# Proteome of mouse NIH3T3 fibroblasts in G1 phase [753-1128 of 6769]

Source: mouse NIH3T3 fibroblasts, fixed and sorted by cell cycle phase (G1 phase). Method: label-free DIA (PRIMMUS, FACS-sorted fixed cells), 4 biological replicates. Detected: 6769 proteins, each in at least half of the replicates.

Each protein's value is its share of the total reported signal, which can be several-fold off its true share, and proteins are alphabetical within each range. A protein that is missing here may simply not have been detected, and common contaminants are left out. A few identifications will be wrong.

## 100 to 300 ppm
symbol	protein name
Abcf1	ATP-binding cassette sub-family F member 1
Abcf3	ATP-binding cassette sub-family F member 3
Acad9	Complex I assembly factor ACAD9, mitochondrial
Acadm	Medium-chain specific acyl-CoA dehydrogenase, mitochondrial
Acads	Short-chain specific acyl-CoA dehydrogenase, mitochondrial
Acat2	Acetyl-CoA acetyltransferase, cytosolic
Acin1	Apoptotic chromatin condensation inducer in the nucleus
Acot7	Cytosolic acyl coenzyme A thioester hydrolase
Actr1a	Alpha-centractin
Adh5	Alcohol dehydrogenase class-3
Ahcyl1	S-adenosylhomocysteine hydrolase-like protein 1
Ahsa1	Activator of 90 kDa heat shock protein ATPase homolog 1
Aimp1	Aminoacyl tRNA synthase complex-interacting multifunctional protein 1
Aip	AH receptor-interacting protein
Akr1a1	Aldo-keto reductase family 1 member A1
Anxa4	Annexin A4
Anxa7	Annexin A7
Ap2a1	AP-2 complex subunit alpha-1
Ap2a2	AP-2 complex subunit alpha-2
Apex1	DNA repair nuclease/redox regulator APEX1
Arl8b	ADP-ribosylation factor-like protein 8B
Atf1	Cyclic AMP-dependent transcription factor ATF-1
Atl3	Atlastin-3
Atp5mk	ATP synthase F(0) complex subunit k, mitochondrial
Atp5pf	ATP synthase peripheral stalk subunit F6, mitochondrial
Atp6v1a	V-type proton ATPase catalytic subunit A
Atp6v1b2	V-type proton ATPase subunit B, brain isoform
Atxn10	Ataxin-10
Atxn2l	Ataxin-2-like protein
Bag2	BAG family molecular chaperone regulator 2
Bag3	BAG family molecular chaperone regulator 3
Bag6	Large proline-rich protein BAG6
Basp1	Brain acid soluble protein 1
Baz1b	Tyrosine-protein kinase BAZ1B
Bcap31	B-cell receptor-associated protein 31
Bclaf1	Bcl-2-associated transcription factor 1
Bgn	Biglycan
Bsg	Basigin
Bzw2	eIF5-mimic protein 1
Cars1	Cysteine--tRNA ligase, cytoplasmic
Casp3	Caspase-3
Cav1	Caveolin-1
Cavin3	Caveolae-associated protein 3
Cbx1	Chromobox protein homolog 1
Ccdc124	Coiled-coil domain-containing protein 124
Cd109	CD109 antigen
Cd44	CD44 antigen
Cdc5l	Cell division cycle 5-like protein
Celf1	CUGBP Elav-like family member 1
Cfdp1	Craniofacial development protein 1
Chchd3	MICOS complex subunit Mic19
Chordc1	Cysteine and histidine-rich domain-containing protein 1
Col3a1	Collagen alpha-1(III) chain
Colgalt1	Procollagen galactosyltransferase 1
Cope	Coatomer subunit epsilon
Copg1	Coatomer subunit gamma-1
Cops4	COP9 signalosome complex subunit 4
Cops6	COP9 signalosome complex subunit 6
Coro1b	Coronin-1B
Cotl1	Coactosin-like protein
Cox7a2	Cytochrome c oxidase subunit 7A2, mitochondrial
Cpne1	Copine-1
Crabp1	Cellular retinoic acid-binding protein 1
Crmp1	Dihydropyrimidinase-related protein 1
Crtap	Cartilage-associated protein
Cryzl1	Quinone oxidoreductase-like protein 1
Csnk2b	Casein kinase II subunit beta
Csrp1	Cysteine and glycine-rich protein 1
Ctbp1	C-terminal-binding protein 1
Ctnnd1	Catenin delta-1
Cyb5b	Cytochrome b5 type B
Cyc1	Cytochrome c1, heme protein, mitochondrial
Cyfip2	Cytoplasmic FMR1-interacting protein 2
Cyp51a1	Lanosterol 14-alpha demethylase
D8Ertd738e	Leydig cell tumor 10 kDa protein homolog
Dazap1	DAZ-associated protein 1
Dbn1	Drebrin
Dcps	m7GpppX diphosphatase
Ddx39a	ATP-dependent RNA helicase DDX39A
Ddx42	ATP-dependent RNA helicase DDX42
Ddx6	Probable ATP-dependent RNA helicase DDX6
Dek	Protein DEK
Dhx33	ATP-dependent RNA helicase DHX33
Dkc1	H/ACA ribonucleoprotein complex subunit DKC1
Dlat	Dihydrolipoyllysine-residue acetyltransferase component of pyruvate dehydrogenase complex, mitochondrial
Dnaja1	DnaJ homolog subfamily A member 1
Dnajc8	DnaJ homolog subfamily C member 8
Dnm1l	Dynamin-1-like protein
Dnm3	Dynamin-3
Dnmt1	DNA (cytosine-5)-methyltransferase 1
Dnpep	Aspartyl aminopeptidase
Drg2	Developmentally-regulated GTP-binding protein 2
Dst	Dystonin
Dync1i2	Cytoplasmic dynein 1 intermediate chain 2
Dync1li1	Cytoplasmic dynein 1 light intermediate chain 1
Dync1li2	Cytoplasmic dynein 1 light intermediate chain 2
Eci1	Enoyl-CoA delta isomerase 1, mitochondrial
Ecm1	Extracellular matrix protein 1
Eftud2	116 kDa U5 small nuclear ribonucleoprotein component
Ehd4	EH domain-containing protein 4
Eif3i	Eukaryotic translation initiation factor 3 subunit I
Eif4g2	Eukaryotic translation initiation factor 4 gamma 2
Eif5b	Eukaryotic translation initiation factor 5B
Eloc	Elongin-C
Enah	Protein enabled homolog
Eno3	Beta-enolase
Epb41l3	Band 4.1-like protein 3
Ergic1	Endoplasmic reticulum-Golgi intermediate compartment protein 1
Erh	Enhancer of rudimentary homolog
Erlin2	Erlin-2
Erp44	Endoplasmic reticulum resident protein 44
Farp1	FERM, ARHGEF and pleckstrin domain-containing protein 1
Farsa	Phenylalanine--tRNA ligase alpha subunit
Farsb	Phenylalanine--tRNA ligase beta subunit
Fblim1	Filamin-binding LIM protein 1
Fhl2	Four and a half LIM domains protein 2
Fkbp10	Peptidyl-prolyl cis-trans isomerase FKBP10
Fkbp11	Peptidyl-prolyl cis-trans isomerase FKBP11
Fkbp2	Peptidyl-prolyl cis-trans isomerase FKBP2
G6pdx	Glucose-6-phosphate 1-dehydrogenase X
Gatad1	GATA zinc finger domain-containing protein 1
Gclm	Glutamate--cysteine ligase regulatory subunit
Gcn1	Stalled ribosome sensor GCN1
Get3	ATPase GET3
Gfpt1	Glutamine--fructose-6-phosphate aminotransferase [isomerizing] 1
Gls	Glutaminase kidney isoform, mitochondrial
Gmfb	Glia maturation factor beta
Gnas	Guanine nucleotide-binding protein G(s) subunit alpha isoforms XLas
Gng12	Guanine nucleotide-binding protein G(I)/G(S)/G(O) subunit gamma-12
Got1	Aspartate aminotransferase, cytoplasmic
Gpd2	Glycerol-3-phosphate dehydrogenase, mitochondrial
Gps1	COP9 signalosome complex subunit 1
Grpel1	GrpE protein homolog 1, mitochondrial
Gspt1	Eukaryotic peptide chain release factor GTP-binding subunit ERF3A
Gtf2i	General transcription factor II-I
Hacd3	Very-long-chain (3R)-3-hydroxyacyl-CoA dehydratase 3
Hadh	Hydroxyacyl-coenzyme A dehydrogenase, mitochondrial
Hars1	Histidine--tRNA ligase, cytoplasmic
Hat1	Histone acetyltransferase type B catalytic subunit
Hcfc1	Host cell factor 1
Hdac1	Histone deacetylase 1
Hdgfl3	Hepatoma-derived growth factor-related protein 3
Hip1	Huntingtin-interacting protein 1
Hk2	Hexokinase-2
Hm13	Signal peptide peptidase
Hmgcs1	Hydroxymethylglutaryl-CoA synthase, cytoplasmic
Hsd17b10	3-hydroxyacyl-CoA dehydrogenase type-2
Hspa1l	Heat shock 70 kDa protein 1-like
Hspa4l	Heat shock 70 kDa protein 4L
Ide	Insulin-degrading enzyme
Idh3a	Isocitrate dehydrogenase [NAD] subunit alpha, mitochondrial
Ifi202	Interferon-activable protein 202
Igf2bp1	Insulin-like growth factor 2 mRNA-binding protein 1
Igf2r	Cation-independent mannose-6-phosphate receptor
Ilf2	Interleukin enhancer-binding factor 2
Ipo4	Importin-4
Ipo9	Importin-9
Kif5b	Kinesin-1 heavy chain
Kras	GTPase KRas
Lap3	Cytosol aminopeptidase
Larp1	La-related protein 1
Larp4	La-related protein 4
Lbr	Delta(14)-sterol reductase LBR
Lims1	LIM and senescent cell antigen-like-containing domain protein 1
Lonp1	Lon protease homolog, mitochondrial
Lox	Protein-lysine 6-oxidase
Lrpap1	Alpha-2-macroglobulin receptor-associated protein
Lsm12	Protein LSM12
Lsm4	U6 snRNA-associated Sm-like protein LSm4
Lsm6	U6 snRNA-associated Sm-like protein LSm6
Lsm8	U6 snRNA-associated Sm-like protein LSm8
Luc7l2	Putative RNA-binding protein Luc7-like 2
Lxn	Latexin
Lyar	Cell growth-regulating nucleolar protein
M6pr	Cation-dependent mannose-6-phosphate receptor
Man2a1	Alpha-mannosidase 2
Map1b	Microtubule-associated protein 1B
Map1s	Microtubule-associated protein 1S
Map2k1	Dual specificity mitogen-activated protein kinase kinase 1
Mapk14	Mitogen-activated protein kinase 14
Mars1	Methionine--tRNA ligase, cytoplasmic
Mat2b	Methionine adenosyltransferase 2 subunit beta
Mcm2	DNA replication licensing factor MCM2
Mcm4	DNA replication licensing factor MCM4
Mesd	LRP chaperone MESD
Metap2	Methionine aminopeptidase 2
Mlec	Malectin
Mob1b	MOB kinase activator 1B
Mob4	MOB-like protein phocein
Mogs	Mannosyl-oligosaccharide glucosidase
Mrpl12	Large ribosomal subunit protein bL12m
Mta2	Metastasis-associated protein MTA2
Mtatp8	ATP synthase F(0) complex subunit 8
Mthfd2	Bifunctional methylenetetrahydrofolate dehydrogenase/cyclohydrolase, mitochondrial
Mvp	Major vault protein
Myef2	Myelin expression factor 2
Myg1	MYG1 exonuclease
Myl1	Myosin light chain 1/3, skeletal muscle isoform
Naa15	N-alpha-acetyltransferase 15, NatA auxiliary subunit
Napa	Alpha-soluble NSF attachment protein
Naxe	NAD(P)H-hydrate epimerase
Ncam1	Neural cell adhesion molecule 1
Nckap1	Nck-associated protein 1
Ncln	BOS complex subunit NCLN
Nedd8	Ubiquitin-like protein NEDD8
Nek7	Serine/threonine-protein kinase Nek7
Nfic	Nuclear factor 1 C-type
Nfu1	NFU1 iron-sulfur cluster scaffold homolog, mitochondrial
Nherf1	Na(+)/H(+) exchange regulatory cofactor NHE-RF1
Niban2	Protein Niban 2
Nifk	MKI67 FHA domain-interacting nucleolar phosphoprotein
Nnt	NAD(P) transhydrogenase, mitochondrial
Nop16	Nucleolar protein 16
Nop58	Nucleolar protein 58
Nop9	Nucleolar protein 9
Nsdhl	Sterol-4-alpha-carboxylate 3-dehydrogenase, decarboxylating
Nsf	Vesicle-fusing ATPase
Nsfl1c	NSFL1 cofactor p47
Nucb1	Nucleobindin-1
Nudcd1	NudC domain-containing protein 1
Nudt5	ADP-sugar pyrophosphatase
Nup214	Nuclear pore complex protein Nup214
Ogdh	2-oxoglutarate dehydrogenase complex component E1
Ostf1	Osteoclast-stimulating factor 1
P4ha2	Prolyl 4-hydroxylase subunit alpha-2
Pabpn1	Polyadenylate-binding protein 2
Pafah1b3	Platelet-activating factor acetylhydrolase IB subunit alpha1
Pak2	Serine/threonine-protein kinase PAK 2
Palld	Palladin
Pck2	Phosphoenolpyruvate carboxykinase [GTP], mitochondrial
Pdcd11	Protein RRP5 homolog
Pdhb	Pyruvate dehydrogenase E1 component subunit beta, mitochondrial
Pdlim5	PDZ and LIM domain protein 5
Pdlim7	PDZ and LIM domain protein 7
Peak1	Inactive tyrosine-protein kinase PEAK1
Pes1	Pescadillo homolog
Pfas	Phosphoribosylformylglycinamidine synthase
Pfdn1	Prefoldin subunit 1
Pfdn6	Prefoldin subunit 6
Pfkl	ATP-dependent 6-phosphofructokinase, liver type
Pfkm	ATP-dependent 6-phosphofructokinase, muscle type
Pgp	Glycerol-3-phosphate phosphatase
Pin1	Peptidyl-prolyl cis-trans isomerase NIMA-interacting 1
Pla2g4a	Cytosolic phospholipase A2
Plaa	Phospholipase A-2-activating protein
Plch1	1-phosphatidylinositol 4,5-bisphosphate phosphodiesterase eta-1
Plod3	Multifunctional procollagen lysine hydroxylase and glycosyltransferase LH3
Pls3	Plastin-3
Pnp	Purine nucleoside phosphorylase
Polr1c	DNA-directed RNA polymerases I and III subunit RPAC1
Por	NADPH--cytochrome P450 reductase
Ppa1	Inorganic pyrophosphatase
Ppm1g	Protein phosphatase 1G
Ppp1ca	Serine/threonine-protein phosphatase PP1-alpha catalytic subunit
Ppp1r18	Phostensin
Ppp2cb	Serine/threonine-protein phosphatase 2A catalytic subunit beta isoform
Ppp2r2a	Serine/threonine-protein phosphatase 2A 55 kDa regulatory subunit B alpha isoform
Ppp3ca	Protein phosphatase 3 catalytic subunit alpha
Pqbp1	Polyglutamine-binding protein 1
Prkacb	cAMP-dependent protein kinase catalytic subunit beta
Prpf8	Pre-mRNA-processing-splicing factor 8
Prrc2c	Protein PRRC2C
Psmb5	Proteasome subunit beta type-5
Psmd4	26S proteasome non-ATPase regulatory subunit 4
Psmd5	26S proteasome non-ATPase regulatory subunit 5
Psmd7	26S proteasome non-ATPase regulatory subunit 7
Psmd9	26S proteasome non-ATPase regulatory subunit 9
Psph	Phosphoserine phosphatase
Ptk7	Inactive tyrosine-protein kinase 7
Ptpa	Serine/threonine-protein phosphatase 2A activator
Pycr2	Pyrroline-5-carboxylate reductase 2
Qki	KH domain-containing RNA-binding protein QKI
Rab14	Ras-related protein Rab-14
Rab1b	Ras-related protein Rab-1B
Rab2a	Ras-related protein Rab-2A
Rbm14	RNA-binding protein 14
Rbm25	RNA-binding protein 25
Rbp1	Retinol-binding protein 1
Rcc1	Regulator of chromosome condensation
Rcn1	Reticulocalbin-1
Rcn2	Reticulocalbin-2
Recql5	ATP-dependent DNA helicase Q5
Rexo2	Oligoribonuclease, mitochondrial
Rnps1	RNA-binding protein with serine-rich domain 1
Rps27l	Small ribosomal subunit protein eS27-like
Rtn3	Reticulon-3
RTRAF	RNA transcription, translation and transport factor protein
S100a13	Protein S100-A13
Samhd1	Deoxynucleoside triphosphate triphosphohydrolase SAMHD1
Sap18	Histone deacetylase complex subunit SAP18
Sbds	Ribosome maturation protein SBDS
Sdha	Succinate dehydrogenase [ubiquinone] flavoprotein subunit, mitochondrial
Sec22b	Vesicle-trafficking protein SEC22b
Sec23b	Protein transport protein Sec23B
Sec61b	Protein transport protein Sec61 subunit beta
Serpinb6	Serpin B6
Sf3a2	Splicing factor 3A subunit 2
Sf3a3	Splicing factor 3A subunit 3
Sfxn3	Sideroflexin-3
Sgpl1	Sphingosine-1-phosphate lyase 1
Sh3bgrl3	SH3 domain-binding glutamic acid-rich-like protein 3
Sh3gl1	Endophilin-A2
Skic8	Superkiller complex protein 8
Slc12a2	Solute carrier family 12 member 2
Slc2a1	Solute carrier family 2, facilitated glucose transporter member 1
Slc7a5	Large neutral amino acids transporter small subunit 1
Smarca5	SWI/SNF-related matrix-associated actin-dependent regulator of chromatin subfamily A member 5
Smc3	Structural maintenance of chromosomes protein 3
Smurf1	E3 ubiquitin-protein ligase SMURF1
Snap23	Synaptosomal-associated protein 23
Snrnp200	U5 small nuclear ribonucleoprotein 200 kDa helicase
Snrpa	U1 small nuclear ribonucleoprotein A
Snrpc	U1 small nuclear ribonucleoprotein C
Snrpf	Small nuclear ribonucleoprotein F
Sod2	Superoxide dismutase [Mn], mitochondrial
Sparc	SPARC
Spart	Spartin
Spcs1	Signal peptidase complex subunit 1
Spcs2	Signal peptidase complex subunit 2
Spcs3	Signal peptidase complex subunit 3
Spr	Sepiapterin reductase
Srrt	Serrate RNA effector molecule homolog
Srsf10	Serine/arginine-rich splicing factor 10
Srsf5	Serine/arginine-rich splicing factor 5
Ssrp1	FACT complex subunit SSRP1
Stat3	Signal transducer and activator of transcription 3
Steap3	Metalloreductase STEAP3
Strap	Serine-threonine kinase receptor-associated protein
Strn3	Striatin-3
Sucla2	Succinate--CoA ligase [ADP-forming] subunit beta, mitochondrial
Sumo1	Small ubiquitin-related modifier 1
Supt16h	FACT complex subunit SPT16
Supt4h1a/Supt4h1b	Transcription elongation factor SPT4-A
Surf4	Surfeit locus protein 4
Tcerg1	Transcription elongation regulator 1
Tes	Testin
Thrap3	Thyroid hormone receptor-associated protein 3
Thy1	Thy-1 membrane glycoprotein
Tjp2	Tight junction protein 2
Tmed5	Transmembrane emp24 domain-containing protein 5
Tmem109	Voltage-gated monoatomic cation channel TMEM109
Tmem43	Transmembrane protein 43
Tmod3	Tropomodulin-3
Tmx1	Thioredoxin-related transmembrane protein 1
Tnks1bp1	182 kDa tankyrase-1-binding protein
Tnpo2	Transportin-2
Tpd52l2	Tumor protein D54
Tpr	Nucleoprotein TPR
Tra2a	Transformer-2 protein homolog alpha
Trmt112	Multifunctional methyltransferase subunit TRM112-like protein
Tsen15	tRNA-splicing endonuclease subunit Sen15
Txndc17	Thioredoxin domain-containing protein 17
Txnrd1	Thioredoxin reductase 1, cytoplasmic
Uba2	SUMO-activating enzyme subunit 2
Ube2i	SUMO-conjugating enzyme UBC9
Ube2l3	Ubiquitin-conjugating enzyme E2 L3
Ube2m	NEDD8-conjugating enzyme Ubc12
Ubqln2	Ubiquilin-2
Ubtf	Nucleolar transcription factor 1
Ufd1	Ubiquitin recognition factor in ER-associated degradation protein 1
Ufm1	Ubiquitin-fold modifier 1
Uggt1	UDP-glucose:glycoprotein glucosyltransferase 1
Upf1	Regulator of nonsense transcripts 1
Uqcrb	Cytochrome b-c1 complex subunit 7
Uqcrc1	Cytochrome b-c1 complex subunit 1, mitochondrial
Uqcrc2	Cytochrome b-c1 complex subunit 2, mitochondrial
Uqcrq	Cytochrome b-c1 complex subunit 8
Uso1	General vesicular transport factor p115
Usp14	Ubiquitin carboxyl-terminal hydrolase 14
Vcam1	Vascular cell adhesion protein 1
Vdac3	Non-selective voltage-gated ion channel VDAC3
Vps35	Vacuolar protein sorting-associated protein 35
Wars1	Tryptophan--tRNA ligase, cytoplasmic
Yars1	Tyrosine--tRNA ligase, cytoplasmic
Zfpm1	Zinc finger protein ZFPM1
Znf207	BUB3-interacting and GLEBS motif-containing protein ZNF207